Triticum aestivum LOC123080685 – Pyrroline-5-carboxylate reductase

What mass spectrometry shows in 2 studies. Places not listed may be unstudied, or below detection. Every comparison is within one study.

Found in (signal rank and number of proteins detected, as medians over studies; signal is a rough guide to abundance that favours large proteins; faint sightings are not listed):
- leaf — rank 490 of 4100 (1 study)
- aleurone — rank 410 of 810 (1 study)
- endosperm transfer cells — rank 480 of 900 (1 study)
- starchy endosperm — rank 500 of 830 (1 study)

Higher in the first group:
- leaves of hydroponically grown wheat seedlings (cultivar Leningradskaya 6); drought (20% PEG-6000, 8 days) vs control: 1.6x (n=3)